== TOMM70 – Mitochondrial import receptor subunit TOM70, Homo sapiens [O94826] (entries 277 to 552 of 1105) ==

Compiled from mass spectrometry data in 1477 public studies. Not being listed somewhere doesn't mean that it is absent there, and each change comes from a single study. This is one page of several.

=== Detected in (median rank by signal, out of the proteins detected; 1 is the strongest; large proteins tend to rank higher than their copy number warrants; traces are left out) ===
iPSC-derived neurons | no. 840 of 6800 (6 studies, 510 to 960)
colorectal cancer organoids | no. 810 of 6200 (3 studies, 350 to 1100)
Kasumi-1 cells | no. 690 of 4500 (3 studies, 510 to 1100)
A549 cells (Homo sapiens with Influenza B virus) | no. 750 of 5300 (1 study)
OECM-1 cells | no. 840 of 6700 (1 study)
MV4-11 cells | no. 830 of 6300 (6 studies, 560 to 1500)
epithelial cells | no. 560 of 2900 (1 study)
left atrial appendage | no. 490 of 2200 (1 study)
A673 cells | no. 800 of 5900 (2 studies, 670 to 930)
VCaP cells | no. 830 of 6300 (2 studies, 660 to 1000)
parietal cortex | no. 640 of 3700 (1 study)
A549 cells (Homo sapiens with Severe acute respiratory syndrome coronavirus 2) | no. 670 of 4100 (4 studies, 490 to 1100)
A549-ACE2 cells | no. 790 of 5700 (3 studies, 230 to 970)
kidney cortex | no. 720 of 4600 (2 studies, 570 to 870)
BPH1 cells | no. 420 of 1600 (1 study)
PL-21 cells | no. 800 of 5700 (1 study)
UPMM2 cells | no. 580 of 3000 (1 study)
PNT1A cells | no. 780 of 5300 (1 study)
NCI-H2030 cells | no. 800 of 5600 (2 studies, 400 to 1200)
left ventricle myocardium | no. 550 of 2700 (3 studies, 520 to 1500)
HSC-6 cells | no. 610 of 3200 (1 study)
CD34+ hematopoietic stem/progenitor cells | no. 890 of 7000 (1 study)
SCC13 cells | no. 710 of 4400 (1 study)
NB4 cells | no. 760 of 4900 (2 studies, 600 to 910)
H441 cells | no. 940 of 7600 (3 studies, 380 to 1300)
cortical organoids | no. 750 of 4800 (5 studies, 400 to 810)
Panc-1 cells | no. 810 of 5600 (8 studies, middle half 630 to 910)
SKOV3-IP1 cells | no. 860 of 6300 (1 study)
H1975 cells | no. 600 of 3000 (1 study)
sensorimotor cortex | no. 620 of 3200 (1 study)
MIA PaCa-2 cells | no. 780 of 5200 (12 studies, middle half 640 to 890)
neurons | no. 830 of 5800 (1 study)
A375 cells | no. 820 of 5600 (14 studies, middle half 590 to 940)
peripheral blood leukocytes | no. 700 of 4100 (1 study)
SCaBER cells | no. 800 of 5400 (1 study)
NUGC cells | no. 520 of 2200 (1 study)
OCI-AML2 cells | no. 800 of 5200 (2 studies, 710 to 880)
urothelial tumor cells | no. 670 of 3700 (1 study)
middle temporal gyrus | no. 630 of 3200 (1 study)
frontal cortex | no. 650 of 3500 (6 studies, 380 to 1400)
HT-1080 cells | no. 780 of 5000 (5 studies, 230 to 1300)
pleura | no. 820 of 5500 (1 study)
WPMY-1 cells | no. 610 of 3100 (1 study)
NBL-S cells | no. 690 of 3900 (1 study)
LM2 cells | no. 950 of 7400 (1 study)
dorsolateral prefrontal cortex | no. 590 of 2800 (1 study)
iPSC-derived cardiomyocytes | no. 750 of 4600 (8 studies, middle half 650 to 1000)
LNCaP-abl cells | no. 480 of 1900 (1 study)
perirhinal cortex | no. 780 of 4900 (1 study)
endothelial cells | no. 730 of 4300 (1 study)
SCC-25 cells | no. 630 of 3300 (1 study)
ovarian tumor | no. 960 of 7300 (3 studies, 880 to 1500)
LM3 cells | no. 810 of 5300 (1 study)
Huh7 xenograft tumor (Homo sapiens with Mus musculus) | no. 740 of 4400 (1 study)
T2 cells | no. 770 of 4700 (1 study)
iPSC-derived cardiac cells | no. 920 of 6800 (1 study)
bone marrow mesenchymal stromal cells | no. 780 of 4800 (2 studies, 750 to 810)
HEK293T cells | no. 810 of 5200 (47 studies, middle half 560 to 1200)
HepG2 cells | no. 880 of 6000 (20 studies, middle half 670 to 1100)
HepAD38 cells | no. 750 of 4400 (1 study)
BE(2)-C cells | no. 840 of 5400 (2 studies, 750 to 920)
RERF-LC-KJ cells | no. 650 of 3300 (1 study)
VL-17A cells | no. 900 of 6100 (1 study)
iPSC-derived midbrain dopaminergic neurons | no. 950 of 6800 (2 studies, 430 to 1500)
medulloblastoma | no. 1000 of 7700 (2 studies, 860 to 1200)
diffuse intrinsic pontine glioma cells | no. 590 of 2600 (1 study)
breast tumor | no. 740 of 4100 (7 studies, 510 to 1500)
entorhinal cortex | no. 800 of 4800 (1 study)
QBI-293 cells | no. 970 of 7000 (1 study)
iPSC-derived cortical neurons | no. 860 of 5500 (2 studies, 290 to 1400)
meibomian gland carcinoma cells | no. 720 of 3800 (1 study)
skin-derived mast cells | no. 750 of 4100 (1 study)
OKF6/TERT1 cells | no. 750 of 4100 (1 study)
H460 cells | no. 810 of 4800 (2 studies, 610 to 1000)
GAMG cells | no. 980 of 7000 (2 studies, 790 to 1200)
tumor pericytes | no. 880 of 5600 (1 study)
substantia nigra | no. 670 of 3200 (4 studies, 310 to 950)
NCI-H1568 cells | no. 1000 of 7200 (1 study)
ARPE-19 cells | no. 960 of 6600 (2 studies, 410 to 1500)
trophoblast stem cells | no. 860 of 5200 (2 studies, 490 to 1200)
occipital cortex | no. 730 of 3800 (1 study)
trophectoderm-like cells | no. 1100 of 8600 (1 study)
pancreatic duct-like organoids | no. 780 of 4200 (1 study)
triple-negative breast cancer cells | no. 570 of 2300 (1 study)
WM-266-4 cells | no. 600 of 2500 (1 study)
TIG-3 cells | no. 980 of 6700 (1 study)
hepatocytes | no. 720 of 3500 (7 studies, 380 to 980)
cerebellum | no. 740 of 3700 (5 studies, 370 to 820)
breast | no. 930 of 5900 (3 studies, 740 to 1500)
MDA-MB-231 cells | no. 810 of 4500 (37 studies, middle half 490 to 1000)
pancreatic cancer cells | no. 960 of 6300 (3 studies, 520 to 1100)
skin fibroblasts | no. 780 of 4100 (9 studies, middle half 740 to 1000)
LUHMES cells | no. 840 of 4700 (2 studies, 810 to 860)
DKFZ-BT40 cells | no. 920 of 5600 (1 study)
granulosa cells | no. 770 of 4000 (4 studies, 480 to 1300)
HAP1 cells | no. 1000 of 7000 (12 studies, middle half 550 to 1500)
SW620 cells | no. 870 of 5000 (6 studies, 260 to 1400)
THP-1 cells (Homo sapiens with Semliki Forest virus) | no. 860 of 4900 (1 study)
nasal epithelium ALI culture (Homo sapiens with Severe acute respiratory syndrome coronavirus 2) | no. 810 of 4300 (1 study)
skin organoid epidermis | no. 1000 of 7100 (1 study)
MFM223 and MDA-MB-231 cells | no. 1000 of 6900 (1 study)
NCI-H838 cells | no. 700 of 3100 (1 study)
paraganglioma | no. 730 of 3500 (1 study)
mesenchymal stem cells | no. 860 of 4800 (4 studies, 400 to 1400)
mobilized peripheral blood CD34+ cells | no. 1100 of 8300 (1 study)
PC-3 and PC-3M cells | no. 640 of 2600 (1 study)
BxPC-3 cells | no. 730 of 3300 (3 studies, 720 to 830)
HepaRG cells | no. 590 of 2200 (3 studies, 550 to 760)
primary hepatocytes | no. 880 of 4900 (3 studies, 810 to 900)
451Lu cells | no. 790 of 4000 (1 study)
CD4+ T cells | no. 910 of 5200 (4 studies, 460 to 2000)
HFF-1 cells (Homo sapiens with Human betaherpesvirus 5) | no. 910 of 5100 (1 study)
iPS cells | no. 740 of 3400 (5 studies, 380 to 1400)
SaOS-2 cells | no. 940 of 5400 (2 studies, 790 to 1100)
transplanted colon organoids | no. 880 of 4700 (1 study)
kidney tubules | no. 900 of 5000 (1 study)
cancer cell lines | no. 1100 of 6900 (2 studies, 400 to 1800)
ileum | no. 770 of 3500 (1 study)
nasal epithelium ALI culture | no. 850 of 4300 (1 study)
brown adipocytes | no. 720 of 3100 (1 study)
AML cells | no. 990 of 5800 (4 studies, 770 to 1200)
Ewing sarcoma cells | no. 1100 of 7300 (1 study)
colon | no. 860 of 4300 (8 studies, middle half 780 to 1000)
hepatocyte-like cells | no. 750 of 3300 (1 study)
SW1710 cells | no. 660 of 2500 (1 study)
SW48 cells | no. 760 of 3400 (1 study)
medulloblastoma tumor | no. 1200 of 8300 (1 study)
subcutaneous adipose tissue | no. 730 of 3100 (4 studies, 620 to 1400)
cardiac microtissue | no. 760 of 3300 (1 study)
K562 cells | no. 1000 of 5900 (23 studies, middle half 550 to 1400)
nasal mucosa | no. 830 of 4000 (1 study)
T24 cells | no. 1100 of 6400 (2 studies, 650 to 1500)
A549-ACE2 cells (Homo sapiens with Severe acute respiratory syndrome-related coronavirus) | no. 1000 of 5700 (1 study)
CuFi-5 cells | no. 810 of 3700 (1 study)
SW480 cells | no. 1100 of 6500 (9 studies, middle half 840 to 1100)
iPSC-derived dopaminergic neurons | no. 1200 of 8800 (1 study)
synovial fibroblasts | no. 850 of 4100 (2 studies, 750 to 960)
white matter | no. 740 of 3100 (4 studies, 280 to 990)
NLF cells | no. 800 of 3600 (1 study)
Caco-2 cells | no. 930 of 4900 (6 studies, 330 to 2600)
MCF7-TR cells | no. 750 of 3100 (1 study)
HaCaT cells | no. 640 of 2300 (10 studies, middle half 550 to 770)
double-positive cells | no. 1000 of 5800 (1 study)
SU-DIPGXIII cells | no. 690 of 2600 (1 study)
hepatic progenitor cells | no. 780 of 3400 (1 study)
iPSC-derived astrocytes | no. 1100 of 6800 (4 studies, 550 to 1800)
A375R cells | no. 1000 of 5600 (1 study)
colon mucosa | no. 830 of 3700 (4 studies, 740 to 920)
bronchoalveolar lavage fluid | no. 920 of 4600 (1 study)
lentoid bodies | no. 1300 of 8700 (1 study)
NCI-H292 cells | no. 610 of 2000 (1 study)
DKFZ-BT66 cells | no. 1000 of 5700 (1 study)
UM-UC-3 cells | no. 880 of 4100 (2 studies, 860 to 900)
HEK293 cells | no. 1000 of 5500 (49 studies, middle half 800 to 1300)
MDA-MB-415 cells | no. 870 of 4000 (1 study)
MCF7 cells | no. 890 of 4200 (35 studies, middle half 510 to 1100)
hepatic stellate cells | no. 1100 of 6400 (1 study)
heart left ventricle | no. 770 of 3100 (5 studies, 300 to 1500)
DLD-1 cells | no. 900 of 4200 (8 studies, middle half 790 to 1100)
MCF10A cells | no. 930 of 4500 (10 studies, middle half 810 to 1200)
patient-derived tumoroids | no. 1100 of 6600 (1 study)
HBEC3-KT cells | no. 940 of 4600 (1 study)
liver | no. 950 of 4700 (21 studies, middle half 790 to 1000)
glioblastoma | no. 820 of 3400 (6 studies, 470 to 1400)
CD4+CCR6+ T cells | no. 990 of 5000 (1 study)
pancreas | no. 940 of 4500 (5 studies, 870 to 2700)
urinary bladder | no. 780 of 3100 (2 studies, 320 to 1200)
blastocyst | no. 1100 of 5800 (1 study)
cerebellar cortex | no. 540 of 1500 (1 study)
iPSC-derived neural stem cells (Homo sapiens with Dengue virus) | no. 540 of 1500 (1 study)
thoracic aorta | no. 1200 of 6800 (1 study)
hTERT-BJ-5ta fibroblasts | no. 680 of 2300 (1 study)
143B cells | no. 950 of 4500 (1 study)
HPB-ALL cells | no. 800 of 3200 (1 study)
imBMEP-A cells | no. 840 of 3500 (1 study)
CD8+ CAR-T cells | no. 1100 of 6400 (1 study)
SK-OV-3 cells | no. 830 of 3400 (6 studies, 370 to 2000)
gingival epithelial cells | no. 480 of 1100 (1 study)
Ishikawa cells | no. 1000 of 5400 (2 studies, 520 to 1600)
tonsil | no. 1000 of 5000 (1 study)
neural progenitor cells | no. 1200 of 6500 (4 studies, 850 to 2200)
MKN cells | no. 680 of 2200 (1 study)
cultured breast cell line | no. 1200 of 6900 (1 study)
RD cells | no. 1300 of 7700 (2 studies, 660 to 1900)
HT-29 cells | no. 1200 of 7100 (6 studies, 240 to 1300)
adrenal gland | no. 1100 of 6300 (3 studies, 1100 to 2100)
testis | no. 890 of 3900 (2 studies, 730 to 1100)
leukemic stem/progenitor cells | no. 1300 of 7800 (1 study)
Hs 578T cells | no. 1100 of 5600 (2 studies, 160 to 2000)
left ventricle | no. 1000 of 5000 (5 studies, 520 to 1100)
placenta barrier model | no. 1200 of 7000 (1 study)
U-87 MG cells | no. 1000 of 5200 (4 studies, 680 to 1600)
stem cell-derived cardiomyocyte aggregates | no. 910 of 4000 (1 study)
MOLT-16 cells | no. 840 of 3400 (1 study)
iris | no. 760 of 2800 (1 study)
colon cancer cells | no. 1100 of 6100 (1 study)
SK-MEL-2 cells | no. 1200 of 6600 (1 study)
iPSC-derived neural stem cells (Homo sapiens with Zika virus) | no. 560 of 1500 (1 study)
SiHa cells (Homo sapiens with Human papillomavirus type 16) | no. 920 of 3900 (1 study)
jejunal enterocytes | no. 1100 of 6200 (1 study)
gingival fibroblasts (Homo sapiens with Human alphaherpesvirus 1) | no. 1100 of 5200 (1 study)
MM.1S cells | no. 1100 of 5600 (8 studies, middle half 660 to 1300)
chronic lymphocytic leukemia cells | no. 910 of 3800 (3 studies, 830 to 1100)
iPSC-derived endothelial cells | no. 1200 of 6700 (1 study)
IMR-32 cells | no. 830 of 3200 (1 study)
SW480 and SW620 cells | no. 890 of 3700 (1 study)
HPAF-II cells | no. 910 of 3800 (2 studies, 820 to 1000)
cardiac organoids | no. 1100 of 5200 (2 studies, 980 to 1200)
hepatocyte spheroids | no. 840 of 3200 (3 studies, 610 to 980)
Ramos cells | no. 1000 of 4500 (5 studies, 760 to 1400)
oral squamous cell carcinoma | no. 1000 of 4600 (1 study)
cancer-associated fibroblasts | no. 1200 of 6700 (2 studies, 780 to 1700)
H4 cells | no. 1100 of 5100 (1 study)
AGS cells | no. 1100 of 5300 (3 studies, 760 to 1900)
pluripotent stem cell-derived neurons | no. 950 of 4100 (1 study)
RPE1 cells | no. 920 of 3800 (4 studies, 480 to 1600)
OV81.2 cells | no. 1300 of 7200 (1 study)
ascending colon | no. 710 of 2300 (1 study)
metastatic tumor | no. 680 of 2100 (1 study)
neural stem cells | no. 1400 of 8400 (2 studies, 1300 to 1500)
Huh-7 Lunet cells | no. 780 of 2700 (1 study)
liver sinusoidal endothelial cells | no. 1200 of 6800 (1 study)
PL45 cells | no. 750 of 2500 (1 study)
N/TERT keratinocytes | no. 1000 of 4700 (1 study)
bronchial epithelial cells (Homo sapiens with Severe acute respiratory syndrome-related coronavirus) | no. 1100 of 5400 (1 study)
Huh7 cells (Homo sapiens with Dengue virus) | no. 650 of 1800 (1 study)
H1944 cells | no. 790 of 2700 (1 study)
PEER cells | no. 890 of 3400 (1 study)
dermal microvascular endothelial cells | no. 1200 of 6700 (2 studies, 1100 to 1400)
BeWo b30 cells | no. 970 of 4000 (1 study)
OCI cells | no. 820 of 2900 (1 study)
HUVEC | no. 1200 of 6000 (7 studies, 930 to 2000)
OCI-AML3 cells | no. 1000 of 4300 (3 studies, 870 to 1300)
Tig120 fibroblasts | no. 910 of 3500 (1 study)
bronchial epithelial cells (Homo sapiens with Severe acute respiratory syndrome coronavirus 2) | no. 1100 of 5400 (1 study)
ALL-SIL cells | no. 890 of 3300 (1 study)
P12-ICHIKAWA cells | no. 900 of 3300 (1 study)
BT40 cells | no. 1100 of 4600 (1 study)
cartilage chondrocytes | no. 870 of 3100 (1 study)
colon submucosa/wall | no. 860 of 3000 (1 study)
T cells | no. 990 of 4000 (7 studies, 680 to 1800)
cortical plate | no. 800 of 2600 (1 study)
iPSC-derived podocytes | no. 920 of 3400 (1 study)
JHOC-5 cells | no. 1300 of 6900 (2 studies, 1000 to 1600)
BJ-5ta cells | no. 1300 of 6400 (1 study)
THP-1 cells | no. 1100 of 4400 (19 studies, middle half 900 to 1200)
UMRC-2 cells | no. 780 of 2400 (1 study)
liver metastasis | no. 1300 of 7000 (1 study)
microglia | no. 1400 of 7200 (1 study)
C3A cells | no. 930 of 3400 (1 study)
H9 embryonic stem cells | no. 1100 of 4600 (1 study)
amygdala | no. 660 of 1700 (1 study)
HSB-2 cells | no. 920 of 3300 (1 study)
choroid plexus organoids | no. 1300 of 6300 (1 study)
pancreatic tumor epithelium | no. 900 of 3200 (1 study)
HFE cells | no. 660 of 1700 (1 study)
LOUCY cells | no. 970 of 3600 (1 study)
LN-229 cells | no. 710 of 2000 (2 studies, 540 to 880)
AsPC-1 cells | no. 1000 of 4000 (3 studies, 570 to 1600)
pancreatic stroma | no. 1200 of 5300 (1 study)
T-REx-293 cells | no. 1400 of 7100 (2 studies, 910 to 1800)
amniotic fluid cells | no. 840 of 2700 (1 study)
CCRF-CEM cells | no. 980 of 3600 (1 study)
ABC-1 cells | no. 930 of 3300 (1 study)
HEL cells | no. 1200 of 5500 (1 study)
2102Ep cells | no. 920 of 3200 (1 study)
olfactory bulb | no. 900 of 3000 (2 studies, 600 to 1200)
lung | no. 1100 of 4700 (7 studies, 690 to 1800)
cardiac fibroblasts | no. 930 of 3200 (2 studies, 880 to 980)
peripheral blood mononuclear cells | no. 1300 of 5900 (5 studies, 520 to 2000)
AC16 cells | no. 1300 of 6500 (2 studies, 1100 to 1500)
pancreatic tumor | no. 1200 of 5100 (4 studies, 940 to 1500)
CFPAC-1 cells | no. 770 of 2200 (2 studies, 690 to 850)
HFFF-TERT fibroblasts (Homo sapiens with human cytomegalovirus) | no. 1300 of 5800 (1 study)
honeycomb cyst airway | no. 980 of 3500 (1 study)
H1299 cells | no. 1400 of 7300 (3 studies, 1200 to 2000)